RPL18A, Large ribosomal subunit protein eL18A in Saccharomyces cerevisiae

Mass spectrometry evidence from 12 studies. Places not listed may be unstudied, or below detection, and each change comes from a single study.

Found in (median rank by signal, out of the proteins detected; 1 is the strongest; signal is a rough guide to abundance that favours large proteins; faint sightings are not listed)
• yeast bread (Triticum aestivum with Saccharomyces cerevisiae) [no. 440 of 1400 (1 study)]

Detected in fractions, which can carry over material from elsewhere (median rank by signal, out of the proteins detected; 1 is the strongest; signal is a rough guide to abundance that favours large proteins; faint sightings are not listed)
• cultured cells, ER membranes, Elo3 immunoisolation [no. 2 of 2100 (1 study)]
• cultured cells, carbonate-washed membranes [no. 3 of 2900 (1 study)]
• cultured cells, ER membranes, Rtn1 immunoisolation [no. 5 of 2300 (1 study)]
• cultured cells, crude membranes [no. 19 of 3500 (1 study)]
• cultured cells, ribosomes [no. 38 of 1900 (1 study)]
• cultured cells, chromatin [no. 140 of 4300 (2 studies, 72 to 200)]
• cultured cells, mitochondria [no. 400 of 3500 (2 studies, 260 to 550)]
• cultured cells, vacuolar membrane [no. 460 of 2600 (1 study)]
• cultured cells, nucleus [no. 670 of 3400 (1 study)]

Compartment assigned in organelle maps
• ribosome [yeast cells]

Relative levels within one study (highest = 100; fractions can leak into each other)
• fractions of cultured cells: carbonate-washed membranes 100, crude membranes 56, whole 20, ER membranes, Rtn1 immunoisolation 15

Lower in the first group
• nitrogen limitation (C/N 30) vs carbon limitation — Saccharomyces cerevisiae chemostat cultures at dilution rate 0.2 per hour — 1.6× (n=2)
• nitrogen limitation (C/N 50) vs carbon limitation — Saccharomyces cerevisiae chemostat cultures at dilution rate 0.2 per hour — 2.1× (n=2)
• nitrogen limitation (C/N 115) vs carbon limitation — Saccharomyces cerevisiae chemostat cultures at dilution rate 0.2 per hour — 2.3× (n=2)

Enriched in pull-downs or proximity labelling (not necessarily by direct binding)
• Prp43-TAP pull-down vs untagged control pull-down — TAP pull-downs from Saccharomyces cerevisiae BY4741 cells grown in YPD — 5.5× (n=4)

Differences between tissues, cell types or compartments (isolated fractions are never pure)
• Elo3-isolated ER membranes vs whole cell lysate — Saccharomyces cerevisiae cells expressing Elo3 bait grown in SCD complete medium — 13× higher (n=3)
• Rtn1-isolated ER membranes vs whole cell lysate — Saccharomyces cerevisiae cells expressing Rtn1 bait grown in SCD complete medium — 13× higher (n=3)